# Acinetobacter baumannii rpsI (30S ribosomal protein S9)

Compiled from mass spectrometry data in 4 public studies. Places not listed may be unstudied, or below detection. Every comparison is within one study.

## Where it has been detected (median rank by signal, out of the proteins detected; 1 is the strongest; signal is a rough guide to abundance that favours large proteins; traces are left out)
- cultured cells	no. 71 of 1800 (3 studies, 50 to 840)

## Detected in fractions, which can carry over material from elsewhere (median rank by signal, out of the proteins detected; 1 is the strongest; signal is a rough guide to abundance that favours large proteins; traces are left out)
- cultured cells, culture medium	no. 220 of 820 (1 study)

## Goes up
- lyophilized vs flash-frozen cell pellets before bead-beating — cultured Acinetobacter baumannii multi-drug resistant environmental strain AB472 cells grown in LB broth — 4.8x (n=5)